5579168 Proteasome subunit alpha type, Aedes aegypti

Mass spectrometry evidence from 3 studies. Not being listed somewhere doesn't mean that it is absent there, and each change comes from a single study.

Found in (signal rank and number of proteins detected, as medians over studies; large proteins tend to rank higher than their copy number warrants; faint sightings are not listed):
  testis (Aedes aegypti with Wolbachia pipientis): rank 360 of 2400 (1 study)
  embryo (Aedes aegypti with Wolbachia pipientis): rank 240 of 1000 (1 study)
  Aag-2 cells: rank 360 of 1400 (1 study)
  Aag-2 cells (Aedes aegypti with Chikungunya virus): rank 340 of 1300 (1 study)
  larva: rank 300 of 860 (1 study)